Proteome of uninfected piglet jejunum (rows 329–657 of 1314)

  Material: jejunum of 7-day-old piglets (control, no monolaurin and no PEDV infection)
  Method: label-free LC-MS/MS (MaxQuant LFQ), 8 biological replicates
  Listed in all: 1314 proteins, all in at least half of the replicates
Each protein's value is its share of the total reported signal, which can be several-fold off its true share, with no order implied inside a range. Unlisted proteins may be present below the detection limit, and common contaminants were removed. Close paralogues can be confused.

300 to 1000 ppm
Alanine--tRNA ligase (AARS1); 4-aminobutyrate aminotransferase, mitochondrial (ABAT); Long-chain specific acyl-CoA dehydrogenase, mitochondrial (ACADL); Medium-chain specific acyl-CoA dehydrogenase, mitochondrial (ACADM); Acyl-coenzyme A oxidase (ACOX1); Medium-chain acyl-CoA ligase ACSF2, mitochondrial (ACSF2); S-(hydroxymethyl)glutathione dehydrogenase (ADH5); Adenylate kinase 2, mitochondrial (AK2); 1,5-anhydro-D-fructose reductase (AKR1E2); Aflatoxin B1 aldehyde reductase member 4 (AKR7A2); Methylmalonate-semialdehyde/malonate-semialdehyde dehydrogenase [acylating], mitochondrial (ALDH6A1); Annexin (ANXA11); AP-2 complex subunit alpha (AP2A1); Actin-related protein 2/3 complex subunit (ARPC1B).
ATP synthase peripheral stalk subunit d (ATP5PD); Beta-2-microglobulin (B2M); 3'(2'),5'-bisphosphate nucleotidase 1 (BPNT1); Caldesmon 1 (CALD1); Calpain-1 catalytic subunit (CAPN1); F-actin-capping protein subunit alpha-2 (CAPZA2); Caveolae associated protein 1 (CAVIN1); Complement factor B (CFB); Cytoskeleton associated protein 4 (CKAP4); Calcium-activated chloride channel regulator 1 (CLCA4); Collagen type VI alpha 3 chain (COL6A3); Coronin (CORO1A); Coactosin-like protein (COTL1); Lambda-crystallin homolog (CRYL1).
Catenin alpha-1 (CTNNA1); Cathepsin D (CTSD); D-amino-acid oxidase (DAO); Aspartate--tRNA ligase, cytoplasmic (DARSPE=1SV=1); Dolichyl-diphosphooligosaccharide--protein glycosyltransferase 48 kDa subunit (DDOST); Desmin (DES); Trans-1,2-dihydrobenzene-1,2-diol dehydrogenase (DHDH); Dehydrogenase/reductase 1 (DHRS1); Dihydrolipoyl dehydrogenase, mitochondrial (DLD); Destrin (DSTN); Elongation factor 1-delta (EEF1D); Peroxisomal bifunctional enzyme (EHHADH); Eukaryotic translation initiation factor 3 subunit A (EIF3A); Eukaryotic translation initiation factor 3 subunit B (EIF3B).
RNA helicase (EIF4A2); Bifunctional glutamate/proline--tRNA ligase (EPRS1); Endoplasmic reticulum resident protein 29 (ERP29); Endoplasmic reticulum resident protein 44 (ERP44); Electron transfer flavoprotein subunit beta (ETFB); VWFD domain-containing protein (FCGBP); Ficolin-2 (FCN2); FERM domain containing kindlin 2 (FERMT2); peptidylprolyl isomerase (FKBP1A); peptidylprolyl isomerase (FKBP4); Filamin C (FLNC); Fascin (FSCN1); Galactokinase (GALK1); Galactose mutarotase (GALM).
Rab GDP dissociation inhibitor (GDI1); GDP-mannose 4,6 dehydratase (GMDS); Guanine nucleotide-binding protein G(i) subunit alpha-2 (GNAI2); Glutathione reductase (GSR); Histone H2B (H2BC5); Trifunctional enzyme subunit beta, mitochondrial (HADHB); Vigilin (HDLBPPE=1SV=3); Heterogeneous nuclear ribonucleoprotein A/B (HNRNPAB); Heterogeneous nuclear ribonucleoproteins C1/C2 isoform X2 (HNRNPC); Heterogeneous nuclear ribonucleoprotein R isoform X2 (HNRNPR); Hemopexin (HPX); Very-long-chain 3-oxoacyl-CoA reductase (HSD17B12); Peroxisomal multifunctional enzyme type 2 (HSD17B4); Isocitrate dehydrogenase [NAD] subunit alpha, mitochondrial (IDH3A).
Integrin beta-1 (ITGB1); LIM and SH3 domain protein 1 (LASP1); Pentraxin family member (LOC100517891PE=1SV=1); Amine oxidase (LOC100520329); Carbonyl reductase (NADPH) (LOC100622246); Lumican (LUM); Mitogen-activated protein kinase (MAPK1); Interferon-induced GTP-binding protein Mx1 (MX1); Myosin heavy chain 14 (MYH14); Unconventional myosin-Id (MYO1D); Nucleosome assembly protein 1 like 1 (NAP1L1); Na(+)/H(+) exchange regulatory cofactor NHE-RF (NHERF1); Aminopeptidase (NPEPPS); 2'-5' oligoadenylate synthase (OAS2).
2-oxoglutarate dehydrogenase complex component E1 (OGDH); Ornithine transcarbamylase, mitochondrial (OTC); Parvin alpha (PARVA); Poly(rC) binding protein 2 (PCBP2); Programmed cell death 6-interacting protein (PDCD6IP); Pyridoxal kinase (PDXK); Plectin (PLEC); Serine/threonine-protein phosphatase 2A catalytic subunit alpha isoform (PPP2CA/PPP2CB); Thioredoxin-dependent peroxide reductase, mitochondrial (PRDX3); Peroxiredoxin-6 (PRDX6); cAMP-dependent protein kinase type II-alpha regulatory subunit (PRKAR2A); Prosaposin (PSAP); Proteasome subunit alpha type (PSMA3); Proteasome subunit beta (PSMB10).
Proteasome subunit beta (PSMB3); Alpha-1,4 glucan phosphorylase (PYGL); Ras-related protein Rab-14 (RAB14); Arginine--tRNA ligase, cytoplasmic (RARS1); Reticulocalbin-1 (RCN1); Receptor expression-enhancing protein 6 (REEP6); Aminopeptidase B (RNPEP); Large ribosomal subunit protein uL13 (RPL13A); Large ribosomal subunit protein eL14 (RPL14); Large ribosomal subunit protein eL15 (RPL15); Large ribosomal subunit protein eL20 (RPL18A); Large ribosomal subunit protein uL15 (RPL27A); Small ribosomal subunit protein eS10 (RPS10); Small ribosomal subunit protein uS17 (RPS11).
Small ribosomal subunit protein uS11 (RPS14); Small ribosomal subunit protein uS9 (RPS16); Small ribosomal subunit protein eS17 (RPS17); Small ribosomal subunit protein uS13 (RPS18); Small ribosomal subunit protein eS19 (RPS19); 40S ribosomal protein S24 (RPS24); Protein S100-A11 (S100A11); Small COPII coat GTPase SAR1B (SAR1B); Succinate dehydrogenase [ubiquinone] flavoprotein subunit, mitochondrial (SDHA); Protein transport protein SEC23 (SEC23A); Septin-2 (SEPTIN2); Septin (SEPTIN7); ADP/ATP translocase (SLC25A5); Staphylococcal nuclease domain-containing protein (SND1).
Lupus La protein (SSB); Stathmin (STMN1); Succinate--CoA ligase [ADP/GDP-forming] subunit alpha, mitochondrial (SUCLG1); Surfeit locus protein 4 (SURF4); threonine--tRNA ligase (TARS1); Transmembrane emp24 domain-containing protein 10 (TMED10); Tropomyosin alpha-4 chain (TPM4); Translationally-controlled tumor protein (TPT1); Actin-related protein 2/3 complex subunit 4 (TTLL3); E2 ubiquitin-conjugating enzyme (UBE2L3); Exportin-1 (XPO1); Exportin-5 (XPO5).

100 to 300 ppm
ATP-binding cassette sub-family D member 3 (ABCD3); Very long-chain specific acyl-CoA dehydrogenase, mitochondrial (ACADVL); Long-chain-fatty-acid--CoA ligase (ACSL5); Acetyl-coenzyme A synthetase (ACSS1); Alkylglycerone-phosphate synthase (AGPS); Aminoacyl tRNA synthetase complex interacting multifunctional protein 1 (AIMP1); Adenylate kinase 3 (AK3); Aldehyde dehydrogenase 1 family member A3 (ALDH1A3); Aldehyde dehydrogenase 1A1 (ALDH1B1); Fructose-bisphosphate aldolase (ALDOC); Polyunsaturated fatty acid lipoxygenase ALOX15 (ALOX15); Annexin (ANXA7); Apoptosis inhibitor 5 (API5); Rho GTPase activating protein 1 (ARHGAP1); Rho GTPase-activating protein 17 (ARHGAP17); Actin-related protein 2/3 complex subunit 3 (ARPC3); Isoaspartyl peptidase/L-asparaginase (ASRGL1); Argininosuccinate synthase (ASS1); Bifunctional purine biosynthesis protein ATIC (ATIC); Calcium-transporting ATPase (ATP2B4); ATP synthase F(0) complex subunit g, mitochondrial (ATP5MG).
ATP synthase peripheral stalk subunit OSCP, mitochondrial (ATP5PO); V-type proton ATPase subunit C (ATP6V1C2); B-cell receptor-associated protein (BCAP31); BTB/POZ domain-containing protein 9 (BTBD9); Caspase-6 (CASP6); Caveolin-1 (CAV1); Caveolae associated protein 2 (CAVIN2); Tetraspanin (CD81); Hsp90 co-chaperone Cdc37 (CDC37); Carboxylic ester hydrolase (CES3); Cofilin-2 (CFL2); Collagen alpha-1(XIV) chain (COL14A1); Coatomer subunit epsilon (COPE); Coronin (CORO1B); Cytochrome c oxidase subunit 4 isoform 1, mitochondrial (COX4I1); Cytochrome c oxidase subunit 5B, mitochondrial (COX5B); Cytochrome c oxidase subunit 6B1 (COX6B); Carnitine O-palmitoyltransferase 2, mitochondrial (CPT2); Exportin-2 (CSE1L); NADH-cytochrome b5 reductase 3 (CYB5R3); DAZ-associated protein 1 (DAZAP1).
Dynactin subunit 1 (DCTN1); ATP-dependent RNA helicase (DDX1); ATP-dependent RNA helicase DHX15 (DHX15); Acetyltransferase component of pyruvate dehydrogenase complex (DLAT); Dynamin-2 (DNM2); Aspartyl aminopeptidase (DNPEP); Dipeptidyl peptidase 3 (DPP3); EF-hand domain family member D2 (EFHD2); EH domain-containing protein 1 (EHD1); EH domain containing 4 (EHD4); Interferon-induced, double-stranded RNA-activated protein kinase (EIF2AK2); Eukaryotic translation initiation factor 3 subunit C (EIF3C); Eukaryotic initiation factor 4A-III (EIF4A3); Eukaryotic translation initiation factor 4 gamma 1 (EIF4G1); Echinoderm microtubule-associated protein-like 4 (EML4); nucleoside diphosphate phosphatase (ENTPD5); EPS8 signaling adaptor L3 (EPS8L3); S-formylglutathione hydrolase (ESD); Farnesyl pyrophosphate synthase (FDPS); Fibrinogen beta chain (FGB); Fibrinogen gamma chain (FGG).
peptidylprolyl isomerase (FKBP3); Glutamine amidotransferase class 1 domain containing 3 (GATD3); GMP reductase (GMPR2); Guanine nucleotide-binding protein subunit alpha-11 (GNA11/GNAQ); G protein subunit beta 2 (GNB2); Guanine nucleotide-binding protein subunit gamma (GNG12); Glycerol-3-phosphate dehydrogenase [NAD(+)] (GPD1); Glyoxylate reductase/hydroxypyruvate reductase (GRHPR); Eukaryotic peptide chain release factor GTP-binding subunit ERF3A isoform 1 (GSPT1); Glutathione S-transferase kappa (GSTK1); Histidine--tRNA ligase, cytoplasmic (HARS1); Heparin binding growth factor (HDGF); Histidine triad nucleotide binding protein 1 (HINT1); High mobility group protein B2 (HMGB2); Heterogeneous nuclear ribonucleoprotein U-like protein 2 (HNRNPUL2); 3-hydroxyacyl-CoA dehydrogenase type-2 (HSD17B10); Heat shock protein beta-6 (HSPB6); Heat shock protein 105 kDa (HSPH1); Insulin-degrading enzyme (IDE); Interleukin enhancer-binding factor 2 (ILF2); Interleukin enhancer binding factor 3 (ILF3).
Scaffold protein ILK (ILK); 2-hydroxyacyl-CoA lyase 2 (ILVBL); IQ motif containing GTPase activating protein 2 (IQGAP2); Lysine--tRNA ligase (KARS1); Far upstream element-binding protein 2 (KHSRP); Kinesin-like protein (KIF5B); Leucine--tRNA ligase, cytoplasmic (LARS1); Prelamin-A/C (LMNA); Glyoxylate reductase/hydroxypyruvate reductase (LOC100157017); RNA helicase (LOC100624590); Serpin domain-containing protein (LOC106504545); Liver carboxylesterase (LOC110255234PE=1SV=1); Uncharacterized protein (LOC110262116); Serpin domain-containing protein (LOC396685); Leucine-rich PPR motif-containing protein, mitochondrial (LRPPRC); Leucine-rich repeat-containing protein 59 (LRRC59); Lysozyme C-1 (LYZPE=3SV=1); Microtubule-associated protein (MAP4); S-adenosylmethionine synthase (MAT2A); Malic enzyme (ME2); Neprilysin (MME).
DNA mismatch repair protein (MSH6); C-1-tetrahydrofolate synthase, cytoplasmic (MTHFD1); Unconventional myosin-VIIb (MYO7B); Nicotinate phosphoribosyltransferase (NAPRT1); Asparagine--tRNA ligase, cytoplasmic (NARS1); Nucleoside diphosphate kinase (NME1); NAD(P) transhydrogenase, mitochondrial (NNT); Nucleobindin-1 (NUCB1); Osteoclast-stimulating factor 1 (OSTF1); Ubiquitin thioesterase (OTUB1); Histone H4 (P62802); Platelet-activating factor acetylhydrolase IB subunit alpha (PAFAH1B1); Phosphoenolpyruvate carboxykinase, cytosolic [GTP] (PCK1); Prenylcysteine oxidase 1 (PCYOX1); PDZ and LIM domain 1 (PDLIM1); Prohibitin (PHB1); Phosphatidylinositol-binding clathrin assembly protein (PICALM); inorganic diphosphatase (PPA2); Protein phosphatase 1 regulatory subunit 12A (PPP1R12A); Prolyl endopeptidase (PREP); type I protein arginine methyltransferase (PRMT1).
Proteasome subunit alpha type (PSMA1); Proteasome subunit alpha type (PSMA2); Proteasome subunit beta (PSMB1); Proteasome subunit beta type-4 (PSMB4); Proteasome subunit beta type-8 (PSMB8); 26S proteasome regulatory subunit 8 (PSMC5); Proteasome 26S subunit, ATPase 6 (PSMC6); 26S proteasome non-ATPase regulatory subunit 1 (PSMD1); 26S proteasome non-ATPase regulatory subunit 11 (PSMD11); 26S proteasome non-ATPase regulatory subunit 2 (PSMD2); 26S proteasome non-ATPase regulatory subunit 5 (PSMD5); Prostaglandin reductase 1 (PTGR1); Tyrosine-protein phosphatase non-receptor type (PTPN6); Poly(U)-binding-splicing factor PUF60 (PUF60); Glutamine--tRNA ligase (QARS1); Dihydropteridine reductase (QDPR); Ras-related protein Rab-1B (RAB1B); small monomeric GTPase (RAC1); UV excision repair protein RAD23 (RAD23B); Ran-specific GTPase-activating protein (RANBP1); Large ribosomal subunit protein uL22 (RPL17).
Large ribosomal subunit protein eL19 (RPL19); Large ribosomal subunit protein uL23 (RPL23A); Large ribosomal subunit protein eL28 (RPL28); Large ribosomal subunit protein eL31 (RPL31); Large ribosomal subunit protein eL32 (RPL32); Large ribosomal subunit protein eL34 (RPL34); Large ribosomal subunit protein uL29 (RPL35); Small ribosomal subunit protein uS10 (RPS20); Small ribosomal subunit protein uS12 (RPS23); Small ribosomal subunit protein eS28 (RPS28); RNA-splicing ligase RtcB homolog (RTCB); Serine--tRNA ligase, cytoplasmic (SARS1); Vesicle-trafficking protein SEC22b (SEC22B); Protein transport protein Sec31A (SEC31A); Methanethiol oxidase (SELENBP1); Septin 9 (SEPTIN9); Serpin family C member 1 (SERPINC1); SH3 domain-binding glutamic acid-rich-like protein (SH3BGRL3); Solute carrier family 25 member 3 (SLC25A3); Sorbitol dehydrogenase (SORD); Sorcin (SRI).
Serine/arginine-rich splicing factor 2 (SRSF2); Translocon-associated protein subunit delta (SSR4); Signal transducer and activator of transcription 3 (STAT3); Antigen peptide transporter 1 (TAP1); Antigen peptide transporter 2 (TAP2); Transmembrane p24 trafficking protein 2 (TMED2); Transmembrane emp24 domain-containing protein 7 (TMED7); Tripartite motif containing 31 (TRIM31); Sulfurtransferase (TST); Tubulin alpha-1A chain (TUBA1A); Twinfilin (TWF2); Thioredoxin-like protein 1 (TXNL1); Ubiquitin-fold modifier 1 (UFM1); Cytochrome b-c1 complex subunit 1, mitochondrial (UQCRC1); General vesicular transport factor p115 (USO1); Ubiquitin carboxyl-terminal hydrolase (USP5); Synaptic vesicle membrane protein VAT-1 homolog (VAT1); Non-selective voltage-gated ion channel VDAC1 (VDAC1); Non-selective voltage-gated ion channel VDAC2 (VDAC2); vesicle-fusing ATPase (VPS4B); Tryptophan--tRNA ligase, cytoplasmic (WARS1).
Tyrosine--tRNA ligase (YARS1); Y-box binding protein 1 (YBX1).